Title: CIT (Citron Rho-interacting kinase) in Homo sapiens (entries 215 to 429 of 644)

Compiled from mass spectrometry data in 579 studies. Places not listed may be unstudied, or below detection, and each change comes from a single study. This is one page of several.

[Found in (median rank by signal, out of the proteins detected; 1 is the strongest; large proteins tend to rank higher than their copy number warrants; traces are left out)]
- Flp-In T-REx 293 cells; rank 3200 of 8300 (1 study)
- T24 cells; rank 2700 of 5700 (3 studies, 1400 to 3100)
- HBEC3-KT cells; rank 2400 of 4600 (1 study)
- U1 cells (Homo sapiens with Human immunodeficiency virus 1); rank 2800 of 6400 (1 study)
- JHOC-5 cells; rank 2900 of 6900 (2 studies, 2600 to 3300)
- HEL92.1.7 cells; rank 2700 of 5800 (1 study)
- induced neurons; rank 3100 of 7800 (2 studies, 2600 to 3700)
- HFFF-TERT fibroblasts (Homo sapiens with Human betaherpesvirus 5); rank 3000 of 7000 (2 studies, 2600 to 3400)
- RS4;11 cells; rank 2700 of 5800 (1 study)
- naive pluripotent stem cells; rank 2400 of 4300 (1 study)
- keratinocytes; rank 2300 of 4200 (1 study)
- AC16 cells; rank 2900 of 6500 (2 studies, 2800 to 3000)
- PEO1 cells; rank 2900 of 6300 (1 study)
- SNU-C5 cells; rank 3300 of 8000 (1 study)
- DLD-1 cells; rank 3200 of 7800 (4 studies, 1400 to 5600)
- melanoma; rank 3100 of 7400 (2 studies, 3100 to 3200)
- occipital cortex; rank 2300 of 3800 (1 study)
- Calu-3 cells; rank 3100 of 7400 (1 study)
- aortic smooth muscle cells; rank 2700 of 5300 (1 study)
- pancreatic stellate cells; rank 2400 of 4200 (1 study)
- U-937 cells; rank 2900 of 6100 (4 studies, 1100 to 3900)
- perirhinal cortex; rank 2600 of 4900 (1 study)
- cultured breast cell line; rank 3100 of 6900 (1 study)
- UT-7 cells; rank 2800 of 5900 (1 study)
- JJN-3 cells; rank 3400 of 8400 (1 study)
- SCaBER cells; rank 2700 of 5400 (1 study)
- K562 cells; rank 3200 of 7200 (14 studies, middle half 1700 to 3700)
- iPSC-derived cardiomyocytes; rank 3900 of 11000 (1 study)
- mesenchymal stem cells; rank 3100 of 6900 (2 studies, 2100 to 4200)
- frontal cortex; rank 2300 of 3700 (3 studies, 1000 to 3100)
- SaOS-2 cells; rank 3200 of 7000 (1 study)
- NB4 cells; rank 2900 of 6000 (1 study)
- dermal fibroblasts; rank 3200 of 7100 (2 studies, 2300 to 4100)
- HFF-1 cells (Homo sapiens with Human betaherpesvirus 5); rank 2700 of 5100 (1 study)
- U-87 MG cells; rank 3400 of 7900 (2 studies, 2600 to 4200)
- pancreatic cancer cells; rank 3200 of 7000 (2 studies, 2700 to 3800)
- H441 cells; rank 3400 of 7700 (2 studies, 3100 to 3700)
- iPS cells; rank 2500 of 4300 (3 studies, 2300 to 3300)
- temporal lobe; rank 2400 of 3800 (1 study)
- ES-2 cells; rank 2700 of 4800 (1 study)
- MM.1S cells; rank 3400 of 7600 (2 studies, 3100 to 3700)
- HMy2.C1R cells; rank 3400 of 7700 (1 study)
- bladder cancer cell lines; rank 2700 of 4900 (1 study)
- neural stem cells; rank 3600 of 8400 (2 studies, 2800 to 4400)
- NCI-H1975 cells; rank 3500 of 7900 (1 study)
- MRC-5 cells; rank 2400 of 3500 (1 study)
- neural progenitor cells; rank 3400 of 7500 (2 studies, 3000 to 3900)
- OCI-AML2 cells; rank 3100 of 6100 (1 study)
- PANC-1 cells; rank 3400 of 7200 (4 studies, 1300 to 3700)
- Jurkat cells; rank 3300 of 6800 (11 studies, middle half 2100 to 3700)
- substantia nigra; rank 2900 of 5000 (2 studies, 2700 to 3000)
- ChiPS4 cells; rank 2500 of 3900 (1 study)
- SK-MEL-2 cells; rank 3300 of 6600 (1 study)
- Kasumi-1 cells; rank 2700 of 4500 (3 studies, 1700 to 3600)
- LOUCY cells; rank 2500 of 3600 (1 study)
- OV231 cells; rank 3400 of 7200 (1 study)
- OECM-1 cells; rank 3300 of 6700 (1 study)
- parietal cortex; rank 2500 of 3700 (1 study)
- 22Rv1 cells; rank 3300 of 6300 (4 studies, 780 to 4000)
- SK-OV-3 cells; rank 2900 of 4900 (2 studies, 2600 to 3100)
- Flp-In 293 cells; rank 3600 of 7700 (1 study)
- HEK293 cells; rank 3500 of 7200 (23 studies, middle half 2400 to 4400)
- pluripotent stem cells; rank 3100 of 5600 (1 study)
- Ewing sarcoma xenograft tumors (Homo sapiens with Mus musculus); rank 3100 of 5600 (1 study)
- SK-N-BE(2) cells; rank 3400 of 6600 (2 studies, 2400 to 4400)
- VCaP cells; rank 3300 of 6300 (2 studies, 3200 to 3500)
- HFF-1 cells; rank 3100 of 5400 (3 studies, 73 to 4700)
- OVCAR-3 cells; rank 4000 of 8700 (2 studies, 3900 to 4100)
- HL-60 cells; rank 3200 of 5700 (3 studies, 2300 to 3700)
- tumor pericytes; rank 3200 of 5600 (1 study)
- BT40 cells; rank 2900 of 4600 (1 study)
- MEG-01 cells; rank 3700 of 7300 (2 studies, 2300 to 5100)
- pericytes; rank 3500 of 6500 (1 study)
- NCI-H292 cells; rank 3400 of 6000 (1 study)
- SH-SY5Y cells; rank 4000 of 8000 (10 studies, middle half 3700 to 4200)
- lymphoma cell lines; rank 4200 of 9100 (1 study)
- ovarian tumor; rank 3700 of 6800 (2 studies, 3600 to 3800)
- OKF6/TERT1 cells; rank 2900 of 4100 (1 study)
- A673 cells; rank 3400 of 5900 (2 studies, 3200 to 3700)
- T-REx-293 cells; rank 3800 of 7100 (2 studies, 3200 to 4300)
- Ishikawa cells; rank 3700 of 6800 (1 study)
- Huh7 cells (Homo sapiens with SARS coronavirus); rank 3600 of 6500 (1 study)
- fibroblasts (Homo sapiens with Human betaherpesvirus 5); rank 3700 of 6900 (1 study)
- H460 cells; rank 3600 of 6500 (1 study)
- PLB-985 cells; rank 3500 of 5900 (1 study)
- OCI-AML5 cells; rank 3500 of 5900 (1 study)
- A2780 cells; rank 4000 of 7600 (2 studies)
- pericytes (Homo sapiens with Human immunodeficiency virus 1 with Severe acute respiratory syndrome coronavirus 2); rank 3700 of 6500 (1 study)
- pericytes (Homo sapiens with Severe acute respiratory syndrome coronavirus 2); rank 3700 of 6500 (1 study)
- MFM223 and MDA-MB-231 cells; rank 3900 of 6900 (1 study)
- NCI-H1568 cells; rank 3900 of 7200 (1 study)
- iPSC-derived macrophages; rank 4500 of 9100 (1 study)
- liver metastasis; rank 3900 of 7000 (1 study)
- HFFF2 cells; rank 3900 of 6700 (1 study)
- HEL cells; rank 3500 of 5500 (1 study)
- medulloblastoma; rank 4200 of 7700 (2 studies, 4000 to 4400)
- dermal microvascular endothelial cells; rank 3900 of 6700 (2 studies, 3800 to 4000)
- NT2-D1 cells; rank 3400 of 4800 (1 study)
- HPAF-II cells; rank 3400 of 4900 (1 study)
- medulloblastoma tumor; rank 4400 of 8300 (1 study)
- MV4-11 cells; rank 4400 of 8100 (2 studies, 4300 to 4500)
- lung; rank 4800 of 9800 (2 studies, 2500 to 7200)
- ARPE-19 cells; rank 4400 of 8300 (1 study)
- KG-1a cells; rank 3800 of 6000 (1 study)
- prostate cancer cells; rank 4500 of 8400 (2 studies, 3800 to 5300)
- umbilical vein endothelial cells; rank 4000 of 6700 (1 study)
- SEM cells; rank 4500 of 8100 (1 study)
- skin tumor; rank 4000 of 6500 (1 study)
- OE33 cells; rank 3700 of 5500 (1 study)
- iPSC-derived cardiac cells; rank 4100 of 6800 (1 study)
- RKO cells; rank 4300 of 7300 (3 studies, 670 to 4500)
- synovial membrane; rank 4200 of 7000 (1 study)
- LNCaP cells; rank 4400 of 7400 (2 studies, 4000 to 4700)
- liver sinusoidal endothelial cells; rank 4300 of 6800 (1 study)
- VL-17A cells; rank 4100 of 6100 (1 study)
- SET-2 cells; rank 4100 of 5900 (1 study)
- proximal tubular epithelial cells; rank 4200 of 6400 (1 study)
- QBI-293 cells; rank 4400 of 7000 (1 study)
- CD34+ hematopoietic stem/progenitor cells; rank 4500 of 7000 (1 study)
- CD4+ T cells; rank 4800 of 7700 (2 studies, 4600 to 4900)
- MCF10A cells; rank 4600 of 6800 (4 studies, 2500 to 5000)
- N/TERT-1 keratinocytes; rank 4600 of 6900 (1 study)
- Merkel cell carcinoma xenograft tumor (Homo sapiens with Mus musculus); rank 5900 of 11000 (1 study)
- EBC-1 cells; rank 4800 of 7100 (1 study)
- SW1463 cells; rank 5400 of 8600 (1 study)
- lentoid bodies; rank 5700 of 8700 (1 study)

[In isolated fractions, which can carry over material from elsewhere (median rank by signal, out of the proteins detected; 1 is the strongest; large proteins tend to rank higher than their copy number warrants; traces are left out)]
- MOLM-14 cells, extracellular vesicles; rank 5 of 2800 (1 study)
- KE-37 cells, centrosomes; rank 23 of 3000 (1 study)
- brain, sarkosyl-insoluble fraction; rank 44 of 2500 (1 study)
- angular gyrus, sarkosyl-insoluble fraction; rank 150 of 7500 (1 study)
- U2OS cells, SDS-insoluble fraction; rank 61 of 1000 (1 study)
- DOK cells, migrasomes; rank 100 of 2300 (1 study)
- cerebral cortex, synaptoneurosomes; rank 210 of 5400 (1 study)
- H1299 cells, nuclear inclusions; rank 210 of 3300 (1 study)
- fibroblasts, nucleus (Homo sapiens with Murine respirovirus); rank 290 of 6600 (1 study)
- 16HBE14o- cells, microvesicles (Homo sapiens with Mycobacteroides abscessus); rank 250 of 4500 (1 study)
- fibroblasts, nucleus; rank 310 of 6600 (1 study)
- fibroblasts, organelles; rank 340 of 6700 (1 study)
- fibroblasts, organelles (Homo sapiens with Murine respirovirus); rank 400 of 6700 (1 study)
- cerebral cortex, sarkosyl-insoluble fraction; rank 230 of 1800 (1 study)
- HBEC34-KT cells, culture medium; rank 380 of 5000 (1 study)
- 16HBE14o- cells, microvesicles; rank 350 of 3800 (1 study)
- cerebral cortex, insoluble fraction; rank 200 of 1200 (1 study)
- virions (Zaire ebolavirus with Homo sapiens); rank 380 of 3300 (1 study)
- PLB-985 cells, extracellular vesicles (Homo sapiens with Aspergillus fumigatus); rank 270 of 1500 (1 study)
- PLB-985 cells, extracellular vesicles; rank 280 of 1500 (1 study)
- Jurkat cells, extracellular vesicles; rank 550 of 4100 (2 studies, 19 to 1100)
- Huh7 cells, nucleus; rank 600 of 4200 (1 study)
- Man-13 embryonic stem cells, culture medium; rank 440 of 2300 (1 study)
- PANC-1 cells, extracellular vesicles; rank 500 of 2500 (1 study)
- RPE1 cells, chromatin; rank 700 of 4600 (1 study)
- HIPEC cells, extracellular vesicles; rank 520 of 2200 (1 study)
- Huh7 cells, cytoplasm; rank 870 of 5700 (1 study)
- HEK293T cells, lysosomes; rank 650 of 2700 (1 study)
- HEK293T cells, extracellular vesicles; rank 940 of 4200 (1 study)
- fibroblasts, cytosol; rank 1200 of 6100 (1 study)
- fibroblasts, cytosol (Homo sapiens with Murine respirovirus); rank 1200 of 5900 (1 study)
- A549 cells, early endosomes (Homo sapiens with Influenza A virus); rank 1500 of 7400 (1 study)
- naive pluripotent stem cells, chromatin; rank 1300 of 5600 (1 study)
- IMR-90 cells, insoluble fraction; rank 1700 of 7300 (1 study)

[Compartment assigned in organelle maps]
- nucleus (UniProt gives cytoplasm); U2OS cells, NCI-H727 cells, CFBE41o- cells
- cytosol, including cytoskeleton; HCC827 cells

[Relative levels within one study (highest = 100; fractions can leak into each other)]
- HCC1143 cells 100, HCC38 cells 89, BT-20 cells 74, MCF7 cells 69, down to HCC1419 cells 51
- ACHN cells 100, Caki-1 cells 5, Caki-2 cells 5, A-498 cells 3
- ML-2 cells 100, OCI-AML3 cells 46, SIG-M5 cells 25, HEL92.1.7 cells 21, down to ME-1 cells 1
- SK-MEL-1 cells 100, SK-MEL-3 cells 58, SH-4 cells 48, RPMI-7951 cells 32, down to A375 cells 13
- U2OS cells 100, RPE1 cells 93, HEK293T cells 49, HCT116 cells 38
- HLE cells 100, HLF cells 100, PH5CH hepatocytes 78, HuH-6 cells 76, down to HepG2 cells 11
- BLM cells 100, SK-MEL-2 cells 74, SK-MEL-147 cells 60, A431 cells 59, down to NCI-H2030 cells 36
- H929 cells extracellular vesicles 100, MM.1S cells extracellular vesicles 26, U266 cells extracellular vesicles 2
- Panc 10.05 cells 100, MIA PaCa-2 cells 77, SW1990 cells 69, PANC-1 cells 63, down to HPAC cells 25
- Jurkat cells 100, HepG2 cells 67, A549 cells 38, U2OS cells 30, down to RKO cells 3
- HLE cells 100, HLF cells 100, PH5CH cells 78, Huh-6 cells 77, down to HepG2 cells 11
- GIN31 cells 100, GIN8 cells 76, astrocytes 18
- fractions of HEK293T cells: whole 100, microsomes 61, REEP5-positive ER membrane vesicles 49
- fractions of HEK293T cells: whole 100, microsomes 70, SEC61b-positive ER membrane vesicles 48
- fractions of MDA-MB-231 cells: blebbisomes 100, motile vesicles 53, large extracellular vesicles 30, small extracellular vesicles 10

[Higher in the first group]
- human 22Rv1 prostate cancer cells vs human RWPE-1 benign prostate epithelial cells; 22Rv1 prostate cancer cells vs benign RWPE-1 cells, both in MEM: 1.6x (n=3)
- extracellular vesicles isolated from human amniotic fluid; term vs second trimester gestation: 2.8x (n=6)
- primary B cells isolated from human peripheral blood and cultured; EBV infection (4 days) vs uninfected: 9.4x (n=3)
- primary B cells isolated from human peripheral blood and cultured; EBV infection (7 days) vs uninfected: 8.5x (n=3)
- primary B cells isolated from human peripheral blood and cultured; EBV infection (14 days) vs uninfected: 6.6x (n=3)
- primary B cells isolated from human peripheral blood and cultured; EBV infection (28 days) vs uninfected: 6.4x (n=3)
- human EW-3 Ewing sarcoma cells with doxycycline-inducible EWSR1-ERG shRNA; doxycycline-induced EWSR1-ERG knockdown vs untreated: 1.6x (n=3)
- human HCT116 colorectal cancer cells; BRG1 knockout after 8 months vs early time point: 1.4x (n=2)
- human HEK293 cells; COX6B1 knockout vs wild type: 1.6x (n=3)
- human HEK293 cells; ATP5F1B knockout vs wild type: 2.2x (n=3)
- human HFF-1 foreskin fibroblasts; HCMV infection (72 h) vs mock, in wild-type cells: 4.3x (n=4)
- human HFF-1 foreskin fibroblasts; HCMV infection (72 h) vs mock, in ZAP knockout cells: 1.7x (n=4)
- human HT-1080 cells; PSTK knockout vs wild type: 4.5x (n=5)
- human HT-1080 cells; PSTK knockout vs wild type, both treated with BSO: 7.3x (n=5)
- human hTERT-RPE-1 cells synchronised with palbociclib; 10 h (G2) vs 0 h after release from palbociclib arrest: 1.4x (n=2)
- human hTERT-RPE-1 cells synchronised with palbociclib; 15 h (M/early G1) vs 0 h after release from palbociclib arrest: 2x (n=2)
- day-12 induced neurons derived from human H9 embryonic stem cells; FAM134A/B/C, TEX264 and CCPG1 quintuple knockout vs wild type: 1.4x (n=3)
- small extracellular vesicles from the supernatant of human iPSC-derived astrocytes; JC polyomavirus infection (day 21) vs mock infection: 13x (n=4)
- small extracellular vesicles from the supernatant of human iPSC-derived astrocytes; JC polyomavirus infection (day 28) vs mock infection: 11x (n=4)
- human MEL202 uveal melanoma cells with SF3B1 R625G mutation; talazoparib (50 nM, 48 h) vs DMSO: 1.4x (n=3)
- human MHH-ES-1 Ewing sarcoma cells with doxycycline-inducible EWSR1-FLI1 shRNA; doxycycline-induced EWSR1-FLI1 knockdown vs untreated: 1.6x (n=3)
- human MM.1S multiple myeloma cells; pomalidomide (24 h) vs DMSO: 1.3x (n=2)
- human MOLM-14 acute myeloid leukemia cells; crenolanib plus HPI-1 combination vs DMSO control: 1.3x (n=3)
- human PC3 prostate cancer cells vs human RWPE-1 benign prostate epithelial cells; PC3 prostate cancer cells vs benign RWPE-1 cells, both in MEM: 2.4x (n=3)
- human PSN1 pancreatic cancer cells; JNJ-64619178 plus indisulam (96 h) vs DMSO: 1.6x (n=8)
- human ReNcell neural stem cells differentiated into neurons; day 3 vs day 0 of neuronal induction, 3D culture: 1.5x (n=2)
- human ReNcell neural stem cells differentiated into neurons; day 8 vs day 0 of neuronal induction, 3D culture: 2.1x (n=2)
- human ReNcell neural stem cells differentiated into neurons; day 18 vs day 0 of neuronal induction, 3D culture: 2.7x (n=2)
- human induced pluripotent stem cell-derived retinal pigment epithelium monolayers; 48 h after enzymatic dissociation vs undissociated monolayer: 2.8x (n=3)
- human RWPE-1 benign prostate epithelial cells; KSFM vs MEM culture medium in RWPE-1 cells: 1.6x (n=3)
- human SH-SY5Y neuroblastoma cells; differentiated vs undifferentiated, wild type: 1.8x (n=3)
- human SH-SY5Y neuroblastoma cells; retinoic acid in 10% FBS for 6 days vs undifferentiated: 1.7x (n=3)
- human SH-SY5Y neuroblastoma cells; retinoic acid in 3% FBS for 6 days vs undifferentiated: 1.7x (n=3)
- human SUM159 breast cancer cells; MZ1-resistant vs parental: 1.9x (n=4)
- PMA-differentiated human THP-1 macrophages; MVA infection (12 h) vs mock-infected (12 h): 2.1x (n=2)
- PMA-differentiated human THP-1 macrophages; MVA infection with cytosine arabinoside (12 h) vs mock-infected (12 h): 2.2x (n=2)
- PMA-differentiated human THP-1 macrophages; heat-inactivated MVA (12 h) vs mock-infected (12 h): 1.5x (n=2)
- human U251 glioblastoma cells; 10 µM L41 (72 h) vs untreated: 2.2x (n=3)